== VIT_09s0018g01870 D-3-phosphoglycerate dehydrogenase, Vitis vinifera ==

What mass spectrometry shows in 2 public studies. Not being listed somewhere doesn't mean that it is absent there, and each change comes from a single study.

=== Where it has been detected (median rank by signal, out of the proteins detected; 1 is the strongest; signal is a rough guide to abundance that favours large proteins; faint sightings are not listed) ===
- leaf petiole (Vitis vinifera with Grapevine red blotch virus) [no. 560 of 4000 (1 study)]
- leaf petiole [no. 740 of 3900 (1 study)]
- leaf (Vitis vinifera with Grapevine red blotch virus) [no. 1400 of 3000 (1 study)]
- leaf [no. 1500 of 2900 (1 study)]
- young leaf (Vitis vinifera with Grapevine red blotch virus) [no. 1500 of 2400 (1 study)]

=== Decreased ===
- berry mesocarp of Niagara Rosada grapevine | veraison vs pre-veraison | 20× (n=3)
- berry mesocarp of Niagara Rosada grapevine | post-veraison vs pre-veraison | 23× (n=3)